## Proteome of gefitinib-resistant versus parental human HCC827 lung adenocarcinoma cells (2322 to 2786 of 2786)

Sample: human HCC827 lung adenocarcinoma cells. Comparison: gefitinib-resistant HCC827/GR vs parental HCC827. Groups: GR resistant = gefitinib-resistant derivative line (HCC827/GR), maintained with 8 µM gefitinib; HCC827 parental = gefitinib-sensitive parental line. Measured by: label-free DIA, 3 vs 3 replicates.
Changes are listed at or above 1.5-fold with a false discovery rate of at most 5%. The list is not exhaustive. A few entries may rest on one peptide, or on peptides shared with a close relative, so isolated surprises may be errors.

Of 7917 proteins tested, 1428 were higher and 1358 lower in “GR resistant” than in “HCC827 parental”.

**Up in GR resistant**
  PFKP [Q01813] [1.7-fold, q=0.0003]
  BDH1 [Q02338] [1.7-fold, q=0.04]
  LYPLAL1 [Q5VWZ2] [1.7-fold, q=0.03]
  LAMB1 [P07942] [1.7-fold, q=0.0008]
  PRDX1 [Q06830] [1.7-fold, q=0.0003]
  PPT2 [Q9UMR5] [1.7-fold, q=0.02]
  MAGED4 [Q96JG8] [1.7-fold, q=0.05]
  MTMR9 [Q96QG7] [1.7-fold, q=0.03]
  ZBTB44 [Q8NCP5] [1.7-fold, q=0.02]
  VPS8 [Q8N3P4] [1.7-fold, q=0.0003]
  ACAP2 [Q15057] [1.7-fold, q=0.0006]
  HSPA9 [P38646] [1.7-fold, q=0.0006]
  NEK6 [Q9HC98] [1.7-fold, q=0.005]
  PTPN9 [P43378] [1.7-fold, q=0.002]
  ARHGEF16 [Q5VV41] [1.7-fold, q=0.0006]
  PCBD1 [P61457] [1.7-fold, q=0.001]
  ADD1 [P35611] [1.7-fold, q=0.0005]
  CLTA [P09496] [1.7-fold, q=0.002]
  SIRT5 [Q9NXA8] [1.7-fold, q=0.01]
  VPS4A [Q9UN37] [1.7-fold, q=0.0006]
  CPS1 [P31327] [1.7-fold, q=0.03]
  AACS [Q86V21] [1.7-fold, q=0.002]
  SLC25A11 [Q02978] [1.7-fold, q=0.0008]
  GSTO1 [P78417] [1.7-fold, q=0.004]
  ATP5F1E/ATP5F1EP2 [P56381] [1.7-fold, q=0.03]
  HSD17B4 [P51659] [1.7-fold, q=0.0004]
  TARS2 [Q9BW92] [1.7-fold, q=0.006]
  DCTN1 [Q14203] [1.7-fold, q=0.0003]
  ATP2B1 [P20020] [1.7-fold, q=0.01]
  DNAJB4 [Q9UDY4] [1.7-fold, q=0.0009]
  UBE2F [Q969M7] [1.7-fold, q=0.005]
  RETSAT [Q6NUM9] [1.7-fold, q=0.0004]
  WARS2 [Q9UGM6] [1.7-fold, q=0.004]
  TRIM47 [Q96LD4] [1.7-fold, q=0.0007]
  DPP7 [Q9UHL4] [1.7-fold, q=0.004]
  LAMTOR1 [Q6IAA8] [1.7-fold, q=0.001]
  SNAP23 [O00161] [1.7-fold, q=0.01]
  CMC2 [Q9NRP2] [1.7-fold, q=0.009]
  PTGR1 [Q14914] [1.7-fold, q=0.002]
  PLPP3 [O14495] [1.7-fold, q=0.006]
  CTBS [Q01459] [1.7-fold, q=0.007]
  NAXE [Q8NCW5] [1.7-fold, q=0.0007]
  NCK2 [O43639] [1.7-fold, q=0.009]
  ABHD14B [Q96IU4] [1.7-fold, q=0.002]
  TGFB1 [P01137] [1.7-fold, q=0.01]
  MTRF1L [Q9UGC7] [1.7-fold, q=0.01]
  SLC2A1 [P11166] [1.7-fold, q=0.007]
  GOT2 [P00505] [1.7-fold, q=0.0002]
  EIF4H [Q15056] [1.7-fold, q=0.001]
  SLC25A40 [Q8TBP6] [1.7-fold, q=0.01]
  FRMD8 [Q9BZ67] [1.7-fold, q=0.002]
  SIKE1 [Q9BRV8] [1.7-fold, q=0.02]
  BCAM [P50895] [1.7-fold, q=0.0004]
  TSC1 [Q92574] [1.7-fold, q=0.009]
  TMEM179B [Q7Z7N9] [1.7-fold, q=0.003]
  MCEE [Q96PE7] [1.7-fold, q=0.003]
  GNB1 [P62873] [1.7-fold, q=0.0002]
  CEP170 [Q5SW79] [1.7-fold, q=0.0006]
  RBM38 [Q9H0Z9] [1.7-fold, q=0.003]
  NECAP2 [Q9NVZ3] [1.7-fold, q=0.003]
  TEP1 [Q99973] [1.7-fold, q=0.0004]
  ACTR10 [Q9NZ32] [1.7-fold, q=0.001]
  ITGAV [P06756] [1.7-fold, q=0.01]
  ITFG2 [Q969R8] [1.7-fold, q=0.01]
  TRPT1 [Q86TN4] [1.7-fold, q=0.04]
  SIRT2 [Q8IXJ6] [1.7-fold, q=0.0005]
  TMEM123 [Q8N131] [1.7-fold, q=0.03]
  LRSAM1 [Q6UWE0] [1.7-fold, q=0.0008]
  QDPR [P09417] [1.7-fold, q=0.0004]
  TTC21B [Q7Z4L5] [1.7-fold, q=0.006]
  PDF [Q9HBH1] [1.7-fold, q=0.02]
  YWHAG [P61981] [1.7-fold, q=0.002]
  NUDT16 [Q96DE0] [1.7-fold, q=0.002]
  B3GAT3 [O94766] [1.7-fold, q=0.009]
  WWOX [Q9NZC7] [1.7-fold, q=0.005]
  HSD3B7 [Q9H2F3] [1.7-fold, q=0.03]
  STBD1 [O95210] [1.7-fold, q=0.003]
  IVD [P26440] [1.7-fold, q=0.0006]
  RASSF2 [P50749] [1.7-fold, q=0.03]
  SLC25A13 [Q9UJS0] [1.7-fold, q=0.0005]
  LPIN2 [Q92539] [1.7-fold, q=0.04]
  DCTN6 [O00399] [1.7-fold, q=0.002]
  VKORC1 [Q9BQB6] [1.7-fold, q=0.04]
  ZKSCAN1 [P17029] [1.7-fold, q=0.01]
  RBBP9 [O75884] [1.7-fold, q=0.02]
  Mgu [P10746] [1.7-fold, q=0.02]
  TCP11L1 [Q9NUJ3] [1.7-fold, q=0.03]
  PTMS [P20962] [1.7-fold, q=0.02]
  CLN5 [O75503] [1.7-fold, q=0.03]
  CORO1B [Q9BR76] [1.7-fold, q=0.0008]
  TMEM101 [Q96IK0] [1.7-fold, q=0.01]
  TMEM120A [Q9BXJ8] [1.7-fold, q=0.02]
  KRAS [P01116] [1.7-fold, q=0.008]
  TPRG1L [Q5T0D9] [1.7-fold, q=0.001]
  MAEA [Q7L5Y9] [1.7-fold, q=0.009]
  AARS1 [P49588] [1.7-fold, q=0.0003]
  NAP1L1 [P55209] [1.7-fold, q=0.009]
  DENND1A [Q8TEH3] [1.7-fold, q=0.006]
  DIABLO [Q9NR28] [1.7-fold, q=0.01]
  VPS11 [Q9H270] [1.7-fold, q=0.0008]
  CHST3 [Q7LGC8] [1.7-fold, q=0.009]
  ANK3 [Q12955] [1.7-fold, q=0.0004]
  THG1L [Q9NWX6] [1.7-fold, q=0.01]
  PSAP [P07602] [1.7-fold, q=0.001]
  LRRFIP2 [Q9Y608] [1.7-fold, q=0.003]
  TKFC [Q3LXA3] [1.6-fold, q=0.007]
  GLUL [P15104] [1.6-fold, q=0.002]
  CHMP1A [Q9HD42] [1.6-fold, q=0.03]
  ARHGAP35 [Q9NRY4] [1.6-fold, q=0.001]
  UQCRC2 [P22695] [1.6-fold, q=0.001]
  RBCK1 [Q9BYM8] [1.6-fold, q=0.001]
  CTTNBP2NL [Q9P2B4] [1.6-fold, q=0.0006]
  TSC22D4 [Q9Y3Q8] [1.6-fold, q=0.007]
  SEC16A [O15027] [1.6-fold, q=0.04]
  KDM4B [O94953] [1.6-fold, q=0.02]
  CMPK1 [P30085] [1.6-fold, q=0.0005]
  PKD2 [Q13563] [1.6-fold, q=0.03]
  FAM8A1 [Q9UBU6] [1.6-fold, q=0.006]
  USP8 [P40818] [1.6-fold, q=0.007]
  TM7SF2 [O76062] [1.6-fold, q=0.02]
  FERMT2 [Q96AC1] [1.6-fold, q=0.0003]
  SENP8 [Q96LD8] [1.6-fold, q=0.03]
  TANGO6 [Q9C0B7] [1.6-fold, q=0.002]
  SQOR [Q9Y6N5] [1.6-fold, q=0.0006]
  TALDO1 [P37837] [1.6-fold, q=0.002]
  PSMB5 [P28074] [1.6-fold, q=0.002]
  OSMR [Q99650] [1.6-fold, q=0.003]
  UQCC2 [Q9BRT2] [1.6-fold, q=0.001]
  ARHGAP1 [Q07960] [1.6-fold, q=0.002]
  IL1RAP [Q9NPH3] [1.6-fold, q=0.003]
  NRAS [P01111] [1.6-fold, q=0.02]
  VCL [P18206] [1.6-fold, q=0.0006]
  IFT122 [Q9HBG6] [1.6-fold, q=0.007]
  ANKIB1 [Q9P2G1] [1.6-fold, q=0.008]
  RMC1 [Q96DM3] [1.6-fold, q=0.002]
  NBEAL1 [Q6ZS30] [1.6-fold, q=0.002]
  DPY19L3 [Q6ZPD9] [1.6-fold, q=0.03]
  VPS16 [Q9H269] [1.6-fold, q=0.0006]
  GNPTG [Q9UJJ9] [1.6-fold, q=0.02]
  CTSL [P07711] [1.6-fold, q=0.002]
  SCAMP4 [Q969E2] [1.6-fold, q=0.01]
  FCGRT [P55899] [1.6-fold, q=0.02]
  TMEM51 [Q9NW97] [1.6-fold, q=0.005]
  RNF11 [Q9Y3C5] [1.6-fold, q=0.03]
  GDI1 [P31150] [1.6-fold, q=0.002]
  KIAA0513 [O60268] [1.6-fold, q=0.007]
  C15orf40 [Q8WUR7] [1.6-fold, q=0.01]
  TNPO3 [Q9Y5L0] [1.6-fold, q=0.003]
  ELP5 [Q8TE02] [1.6-fold, q=0.03]
  CUL5 [Q93034] [1.6-fold, q=0.001]
  RAMAC [Q9BTL3] [1.6-fold, q=0.03]
  IFI35 [P80217] [1.6-fold, q=0.004]
  LAPTM4B [Q86VI4] [1.6-fold, q=0.01]
  GNAI3 [P08754] [1.6-fold, q=0.01]
  DYRK1A [Q13627] [1.6-fold, q=0.03]
  EXOC8 [Q8IYI6] [1.6-fold, q=0.0005]
  LYRM4 [Q9HD34] [1.6-fold, q=0.02]
  AP2M1 [Q96CW1] [1.6-fold, q=0.0008]
  ARPC3 [O15145] [1.6-fold, q=0.01]
  SLC66A3 [Q8N755] [1.6-fold, q=0.04]
  ABCC1 [P33527] [1.6-fold, q=0.002]
  ATPAF1 [Q5TC12] [1.6-fold, q=0.002]
  SNX15 [Q9NRS6] [1.6-fold, q=0.02]
  ZNF330 [Q9Y3S2] [1.6-fold, q=0.01]
  DAPK3 [O43293] [1.6-fold, q=0.0009]
  HARS2 [P49590] [1.6-fold, q=0.004]
  TMSB10 [P63313] [1.6-fold, q=0.009]
  SH3BGRL [O75368] [1.6-fold, q=0.005]
  ATP5F1C [P36542] [1.6-fold, q=0.002]
  IMMT [Q16891] [1.6-fold, q=0.0003]
  PDLIM2 [Q96JY6] [1.6-fold, q=0.02]
  RANBP10 [Q6VN20] [1.6-fold, q=0.001]
  MAPKAP1 [Q9BPZ7] [1.6-fold, q=0.01]
  PIP5K1A [Q99755] [1.6-fold, q=0.02]
  FYTTD1 [Q96QD9] [1.6-fold, q=0.02]
  GALNT2 [Q10471] [1.6-fold, q=0.0004]
  MAN1B1 [Q9UKM7] [1.6-fold, q=0.001]
  PIP4K2A [P48426] [1.6-fold, q=0.003]
  MICOS10 [Q5TGZ0] [1.6-fold, q=0.003]
  MRPS12 [O15235] [1.6-fold, q=0.05]
  ISCA1 [Q9BUE6] [1.6-fold, q=0.02]
  GLRX2 [Q9NS18] [1.6-fold, q=0.01]
  PRKAR2A [P13861] [1.6-fold, q=0.0006]
  NXN [Q6DKJ4] [1.6-fold, q=0.002]
  SNX1 [Q13596] [1.6-fold, q=0.001]
  PDHA1 [P08559] [1.6-fold, q=0.006]
  USP9X [Q93008] [1.6-fold, q=0.0009]
  STEAP3 [Q658P3] [1.6-fold, q=0.0005]
  MAP2K1 [Q02750] [1.6-fold, q=0.001]
  HRAS [P01112] [1.6-fold, q=0.02]
  GPX4 [P36969] [1.6-fold, q=0.003]
  SLC25A24 [Q6NUK1] [1.6-fold, q=0.003]
  NPC2 [P61916] [1.6-fold, q=0.001]
  MAPK9 [P45984] [1.6-fold, q=0.008]
  ELMO2 [Q96JJ3] [1.6-fold, q=0.005]
  NDUFA4 [O00483] [1.6-fold, q=0.007]
  SNX17 [Q15036] [1.6-fold, q=0.02]
  KIFC3 [Q9BVG8] [1.6-fold, q=0.002]
  BSG [P35613] [1.6-fold, q=0.001]
  ACSL4 [O60488] [1.6-fold, q=0.002]
  AFG3L2 [Q9Y4W6] [1.6-fold, q=0.0007]
  STARD3NL [O95772] [1.6-fold, q=0.003]
  FAM120A [Q9NZB2] [1.6-fold, q=0.005]
  HLA-C [P10321] [1.6-fold, q=0.02]
  ACTR3 [P61158] [1.6-fold, q=0.002]
  RAB5B [P61020] [1.6-fold, q=0.01]
  PML [P29590] [1.6-fold, q=0.0006]
  ARF4 [P18085] [1.6-fold, q=0.0004]
  CHCHD3 [Q9NX63] [1.6-fold, q=0.007]
  TUFT1 [Q9NNX1] [1.6-fold, q=0.03]
  FZD2 [Q14332] [1.6-fold, q=0.005]
  SDHA [P31040] [1.6-fold, q=0.0003]
  SEZ6L2 [Q6UXD5] [1.6-fold, q=0.006]
  NAP1L4 [Q99733] [1.6-fold, q=0.01]
  CMC1 [Q7Z7K0] [1.6-fold, q=0.004]
  CDC42BPA [Q5VT25] [1.6-fold, q=0.02]
  SAA2 [P0DJI9] [1.6-fold, q=0.006]
  TRIM3 [O75382] [1.6-fold, q=0.03]
  COASY [Q13057] [1.6-fold, q=0.002]
  SEC23A [Q15436] [1.6-fold, q=0.0004]
  IMPA1 [P29218] [1.6-fold, q=0.03]
  HARS1 [P12081] [1.6-fold, q=0.0007]
  ANKS3 [Q6ZW76] [1.6-fold, q=0.03]
  EEF1E1 [O43324] [1.6-fold, q=0.04]
  PLXNB2 [O15031] [1.6-fold, q=0.0003]
  RABAC1 [Q9UI14] [1.6-fold, q=0.03]
  LAMTOR4 [Q0VGL1] [1.6-fold, q=0.006]
  GSR [P00390] [1.6-fold, q=0.0004]
  P4HB [P07237] [1.6-fold, q=0.001]
  NAGA [P17050] [1.6-fold, q=0.003]
  ACTR1B [P42025] [1.6-fold, q=0.0005]
  MARS2 [Q96GW9] [1.6-fold, q=0.002]
  IGF1R [P08069] [1.6-fold, q=0.008]
  MTX2 [O75431] [1.6-fold, q=0.0004]
  UBL7 [Q96S82] [1.6-fold, q=0.04]
  MOB3A [Q96BX8] [1.6-fold, q=0.03]
  DMAC2 [Q9NW81] [1.6-fold, q=0.003]
  PIK3CA [P42336] [1.6-fold, q=0.003]
  CLTC [Q00610] [1.6-fold, q=0.0003]
  GDAP2 [Q9NXN4] [1.6-fold, q=0.003]
  AGL [P35573] [1.6-fold, q=0.0008]
  RPRD1A [Q96P16] [1.6-fold, q=0.004]
  WDR45B [Q5MNZ6] [1.6-fold, q=0.009]
  RAB11FIP1 [Q6WKZ4] [1.6-fold, q=0.002]
  TRAPPC10 [P48553] [1.6-fold, q=0.003]
  MAGED2 [Q9UNF1] [1.6-fold, q=0.007]
  FBXL15 [Q9H469] [1.6-fold, q=0.02]
  ATP6V0C [P27449] [1.6-fold, q=0.008]
  APPL1 [Q9UKG1] [1.6-fold, q=0.004]
  ZMIZ1 [Q9ULJ6] [1.6-fold, q=0.01]
  KIF13B [Q9NQT8] [1.6-fold, q=0.0009]
  FGGY [Q96C11] [1.6-fold, q=0.02]
  PPP1R18 [Q6NYC8] [1.6-fold, q=0.008]
  CX3CL1 [P78423] [1.6-fold, q=0.005]
  TBL1X [O60907] [1.6-fold, q=0.01]
  IKBKB [O14920] [1.6-fold, q=0.05]
  MIF [P14174] [1.6-fold, q=0.0006]
  MIPEP [Q99797] [1.6-fold, q=0.0007]
  SERINC3 [Q13530] [1.6-fold, q=0.03]
  OGDH [Q02218] [1.6-fold, q=0.002]
  ERCC5 [P28715] [1.6-fold, q=0.04]
  ARL2BP [Q9Y2Y0] [1.6-fold, q=0.05]
  C8orf82 [Q6P1X6] [1.6-fold, q=0.003]
  FNDC3B [Q53EP0] [1.6-fold, q=0.0009]
  APEH [P13798] [1.5-fold, q=0.0005]
  ERF [P50548] [1.5-fold, q=0.01]
  INPPL1 [O15357] [1.5-fold, q=0.003]
  ETFA [P13804] [1.5-fold, q=0.003]
  TSPAN14 [Q8NG11] [1.5-fold, q=0.002]
  SLC7A7 [Q9UM01] [1.5-fold, q=0.006]
  MAN1A1 [P33908] [1.5-fold, q=0.003]
  AP2S1 [P53680] [1.5-fold, q=0.001]
  VPS35 [Q96QK1] [1.5-fold, q=0.001]
  SAMM50 [Q9Y512] [1.5-fold, q=0.0008]
  SGPP1 [Q9BX95] [1.5-fold, q=0.02]
  FAM117B [Q6P1L5] [1.5-fold, q=0.04]
  UXS1 [Q8NBZ7] [1.5-fold, q=0.005]
  PDAP1 [Q13442] [1.5-fold, q=0.0004]
  WASHC5 [Q12768] [1.5-fold, q=0.001]
  GLTP [Q9NZD2] [1.5-fold, q=0.01]
  CALU [O43852] [1.5-fold, q=0.002]
  MT-ATP8 [P03928] [1.5-fold, q=0.007]
  ABHD4 [Q8TB40] [1.5-fold, q=0.005]
  AURKAIP1 [Q9NWT8] [1.5-fold, q=0.01]
  FTO [Q9C0B1] [1.5-fold, q=0.009]
  SWAP70 [Q9UH65] [1.5-fold, q=0.001]
  COPG2 [Q9UBF2] [1.5-fold, q=0.001]
  ACBD6 [Q9BR61] [1.5-fold, q=0.0008]
  PPFIBP1 [Q86W92] [1.5-fold, q=0.008]
  CCDC88A [Q3V6T2] [1.5-fold, q=0.01]
  DENND4C [Q5VZ89] [1.5-fold, q=0.001]
  PGM1 [P36871] [1.5-fold, q=0.0006]
  GPD1L [Q8N335] [1.5-fold, q=0.01]
  DCUN1D1 [Q96GG9] [1.5-fold, q=0.02]
  SPNS1 [Q9H2V7] [1.5-fold, q=0.01]
  CASP9 [P55211] [1.5-fold, q=0.03]
  STXBP2 [Q15833] [1.5-fold, q=0.0005]
  FAM210A [Q96ND0] [1.5-fold, q=0.003]
  UBXN6 [Q9BZV1] [1.5-fold, q=0.01]
  EPB41 [P11171] [1.5-fold, q=0.005]
  MIB2 [Q96AX9] [1.5-fold, q=0.02]
  BPNT1 [O95861] [1.5-fold, q=0.0009]
  KTN1 [Q86UP2] [1.5-fold, q=0.001]
  LRCH3 [Q96II8] [1.5-fold, q=0.02]
  DCTN4 [Q9UJW0] [1.5-fold, q=0.001]
  DNASE2 [O00115] [1.5-fold, q=0.02]
  SNX6 [Q9UNH7] [1.5-fold, q=0.003]
  IFT172 [Q9UG01] [1.5-fold, q=0.01]
  SHMT1 [P34896] [1.5-fold, q=0.005]
  PTPN1 [P18031] [1.5-fold, q=0.001]
  BCAP29 [Q9UHQ4] [1.5-fold, q=0.01]
  SPAG9 [O60271] [1.5-fold, q=0.002]
  CC2D1B [Q5T0F9] [1.5-fold, q=0.0007]
  SLC3A2 [P08195] [1.5-fold, q=0.001]
  NECAP1 [Q8NC96] [1.5-fold, q=0.01]
  PPIA [P62937] [1.5-fold, q=0.005]
  TMEM222 [Q9H0R3] [1.5-fold, q=0.01]
  TRIM32 [Q13049] [1.5-fold, q=0.002]
  LAMA4 [Q16363] [1.5-fold, q=0.02]
  PFKM [P08237] [1.5-fold, q=0.001]
  FKBP3 [Q00688] [1.5-fold, q=0.001]
  DYNC2H1 [Q8NCM8] [1.5-fold, q=0.001]

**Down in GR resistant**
  HS6ST2 [Q96MM7] [1.6-fold, q=0.01]
  PPIL4 [Q8WUA2] [1.6-fold, q=0.0003]
  ALYREF [Q86V81] [1.6-fold, q=0.002]
  RBM10 [P98175] [1.6-fold, q=0.001]
  ELF1 [P32519] [1.6-fold, q=0.007]
  ATG2A [Q2TAZ0] [1.6-fold, q=0.02]
  EXOSC1 [Q9Y3B2] [1.6-fold, q=0.004]
  ATF7IP [Q6VMQ6] [1.6-fold, q=0.0008]
  ASB9 [Q96DX5] [1.6-fold, q=0.03]
  UBAP2L [Q14157] [1.6-fold, q=0.001]
  C9orf78 [Q9NZ63] [1.6-fold, q=0.01]
  CDK2 [P24941] [1.6-fold, q=0.01]
  BOP1 [Q14137] [1.6-fold, q=0.0009]
  DDX18 [Q9NVP1] [1.6-fold, q=0.0005]
  SMC5 [Q8IY18] [1.6-fold, q=0.009]
  LTV1 [Q96GA3] [1.6-fold, q=0.002]
  FNTB [P49356] [1.6-fold, q=0.02]
  MNT [Q99583] [1.6-fold, q=0.01]
  EHMT1 [Q9H9B1] [1.6-fold, q=0.002]
  LMNA [P02545] [1.6-fold, q=0.0003]
  NIFK [Q9BYG3] [1.6-fold, q=0.0007]
  RELCH [Q9P260] [1.6-fold, q=0.004]
  NAA25 [Q14CX7] [1.6-fold, q=0.0006]
  RALGPS2 [Q86X27] [1.6-fold, q=0.007]
  CHD1 [O14646] [1.6-fold, q=0.01]
  MAP2K7 [O14733] [1.6-fold, q=0.003]
  NVL [O15381] [1.6-fold, q=0.001]
  PPP4R3A [Q6IN85] [1.6-fold, q=0.01]
  HAUS6 [Q7Z4H7] [1.6-fold, q=0.007]
  MCMBP [Q9BTE3] [1.6-fold, q=0.0007]
  NHP2 [Q9NX24] [1.6-fold, q=0.002]
  RPF2 [Q9H7B2] [1.6-fold, q=0.002]
  LRIF1 [Q5T3J3] [1.6-fold, q=0.005]
  PTBP2 [Q9UKA9] [1.6-fold, q=0.02]
  ABCB7 [O75027] [1.6-fold, q=0.02]
  RFC1 [P35251] [1.6-fold, q=0.004]
  POLRMT [O00411] [1.6-fold, q=0.002]
  DDA1 [Q9BW61] [1.6-fold, q=0.008]
  TAPBPL [Q9BX59] [1.6-fold, q=0.01]
  DDX20 [Q9UHI6] [1.6-fold, q=0.001]
  RAB3D [O95716] [1.6-fold, q=0.01]
  SNW1 [Q13573] [1.6-fold, q=0.002]
  CNPY3 [Q9BT09] [1.6-fold, q=0.01]
  WDR36 [Q8NI36] [1.6-fold, q=0.0006]
  PRPF4 [O43172] [1.6-fold, q=0.0006]
  AJUBA [Q96IF1] [1.6-fold, q=0.001]
  UBASH3B [Q8TF42] [1.6-fold, q=0.03]
  CTU2 [Q2VPK5] [1.6-fold, q=0.02]
  SH2D5 [Q6ZV89] [1.6-fold, q=0.03]
  SHKBP1 [Q8TBC3] [1.6-fold, q=0.004]
  TMEM230 [Q96A57] [1.6-fold, q=0.007]
  WDR3 [Q9UNX4] [1.6-fold, q=0.006]
  WDR77 [Q9BQA1] [1.6-fold, q=0.0004]
  DHX16 [O60231] [1.6-fold, q=0.002]
  ISG15 [P05161] [1.6-fold, q=0.003]
  NCBP2AS2 [Q69YL0] [1.5-fold, q=0.006]
  NSL1 [Q96IY1] [1.5-fold, q=0.007]
  TAPBP [O15533] [1.5-fold, q=0.002]
  PLAU [P00749] [1.5-fold, q=0.007]
  RPF1 [Q9H9Y2] [1.5-fold, q=0.002]
  TRMT13 [Q9NUP7] [1.5-fold, q=0.02]
  NUDT15 [Q9NV35] [1.5-fold, q=0.005]
  ZNF668 [Q96K58] [1.5-fold, q=0.03]
  MGST2 [Q99735] [1.5-fold, q=0.002]
  RAB23 [Q9ULC3] [1.5-fold, q=0.03]
  POLR2L [P62875] [1.5-fold, q=0.002]
  DKC1 [O60832] [1.5-fold, q=0.002]
  NRF1 [Q16656] [1.5-fold, q=0.007]
  SQLE [Q14534] [1.5-fold, q=0.008]
  UBTD2 [Q8WUN7] [1.5-fold, q=0.007]
  DCK [P27707] [1.5-fold, q=0.004]
  SPCS2 [Q15005] [1.5-fold, q=0.006]
  SAP130 [Q9H0E3] [1.5-fold, q=0.01]
  SIPA1L1 [O43166] [1.5-fold, q=0.005]
  ZCCHC8 [Q6NZY4] [1.5-fold, q=0.0006]
  SYS1 [Q8N2H4] [1.5-fold, q=0.02]
  SMARCC1 [Q92922] [1.5-fold, q=0.001]
  SCAF8 [Q9UPN6] [1.5-fold, q=0.003]
  HSP90AB1 [P08238] [1.5-fold, q=0.0003]
  ISG20L2 [Q9H9L3] [1.5-fold, q=0.02]
  COBL [O75128] [1.5-fold, q=0.01]
  COQ5 [Q5HYK3] [1.5-fold, q=0.002]
  CABLES1 [Q8TDN4] [1.5-fold, q=0.03]
  EIF2D [P41214] [1.5-fold, q=0.02]
  USP33 [Q8TEY7] [1.5-fold, q=0.03]
  BCCIP [Q9P287] [1.5-fold, q=0.01]
  UPF3B [Q9BZI7] [1.5-fold, q=0.03]
  RBM5 [P52756] [1.5-fold, q=0.01]
  L1RE1 [Q9UN81] [1.5-fold, q=0.007]
  METTL2B [Q6P1Q9] [1.5-fold, q=0.001]
  PLA2G12A [Q9BZM1] [1.5-fold, q=0.03]
  LGR4 [Q9BXB1] [1.5-fold, q=0.03]
  USP43 [Q70EL4] [1.5-fold, q=0.005]
  SSRP1 [Q08945] [1.5-fold, q=0.001]
  ACSL3 [O95573] [1.5-fold, q=0.001]
  DIMT1 [Q9UNQ2] [1.5-fold, q=0.005]
  TRIP11 [Q15643] [1.5-fold, q=0.003]
  ORC3 [Q9UBD5] [1.5-fold, q=0.005]
  KIF2A [O00139] [1.5-fold, q=0.005]
  HNRNPA1L2 [Q32P51] [1.5-fold, q=0.001]
  DDX51 [Q8N8A6] [1.5-fold, q=0.001]
  IGF2BP1 [Q9NZI8] [1.5-fold, q=0.001]
  NKAPD1 [Q6ZUT1] [1.5-fold, q=0.02]
  GTPBP3 [Q969Y2] [1.5-fold, q=0.04]
  ATXN3 [P54252] [1.5-fold, q=0.006]
  U2SURP [O15042] [1.5-fold, q=0.0007]
  MX1 [P20591] [1.5-fold, q=0.004]
  SAP30BP [Q9UHR5] [1.5-fold, q=0.007]
  GTF2B [Q00403] [1.5-fold, q=0.003]
  SYT10 [Q6XYQ8] [1.5-fold, q=0.01]
  RAD21 [O60216] [1.5-fold, q=0.0005]
  FNDC3A [Q9Y2H6] [1.5-fold, q=0.002]
  JMJD6 [Q6NYC1] [1.5-fold, q=0.0008]
  GNL3 [Q9BVP2] [1.5-fold, q=0.0008]
  INTS15 [Q96N11] [1.5-fold, q=0.03]
  ZC3H11A [O75152] [1.5-fold, q=0.03]
  H2AC4/H2AC25/H2AC6 [P04908] [1.5-fold, q=0.02]
  U2AF2 [P26368] [1.5-fold, q=0.003]
  RRP7A [Q9Y3A4] [1.5-fold, q=0.001]
  PSME3 [P61289] [1.5-fold, q=0.0004]
  HNRNPD [Q14103] [1.5-fold, q=0.002]
  ATP6V0A2 [Q9Y487] [1.5-fold, q=0.02]
  ANKRD40 [Q6AI12] [1.5-fold, q=0.04]
  PHF14 [O94880] [1.5-fold, q=0.001]
  PRMT5 [O14744] [1.5-fold, q=0.001]
  PYURF [Q96I23] [1.5-fold, q=0.01]
  URB2 [Q14146] [1.5-fold, q=0.0009]
  MKNK1 [Q9BUB5] [1.5-fold, q=0.02]
  IPO5 [O00410] [1.5-fold, q=0.0004]
  NOP9 [Q86U38] [1.5-fold, q=0.002]
  DIAPH1 [O60610] [1.5-fold, q=0.007]
  ARL6IP4 [Q66PJ3] [1.5-fold, q=0.006]
  PHAX [Q9H814] [1.5-fold, q=0.04]
  CAST [P20810] [1.5-fold, q=0.001]
  ARRDC1 [Q8N5I2] [1.5-fold, q=0.01]
  CTNNBL1 [Q8WYA6] [1.5-fold, q=0.009]
  TCEA1 [P23193] [1.5-fold, q=0.001]
  LRBA [P50851] [1.5-fold, q=0.0004]
  PACSIN3 [Q9UKS6] [1.5-fold, q=0.003]
  HSPA1L [P34931] [1.5-fold, q=0.007]
  OCLN [Q16625] [1.5-fold, q=0.002]
  PRDX4 [Q13162] [1.5-fold, q=0.0005]
  USF1 [P22415] [1.5-fold, q=0.03]